ybfO (Putative hydrolase YbfO) in Bacillus subtilis [O31455]

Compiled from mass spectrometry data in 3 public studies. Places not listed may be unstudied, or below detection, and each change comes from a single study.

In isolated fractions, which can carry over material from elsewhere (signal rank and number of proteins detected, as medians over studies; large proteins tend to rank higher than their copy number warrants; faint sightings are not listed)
cultured cells, culture medium | no. 7 of 120 (1 study)

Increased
Bacillus subtilis strain 168 (KM0) cells grown in mineral salt medium | 75 g/L surfactin (10 min) vs untreated | quantified only in surfactin 10 min (n=3)
pellicle biofilm of Bacillus subtilis NCIB 3610 | 20 h vs 8 h of biofilm growth | 6.1-fold (n=3)
pellicle biofilm of Bacillus subtilis NCIB 3610 | 32 h vs 8 h of biofilm growth | 13-fold (n=3)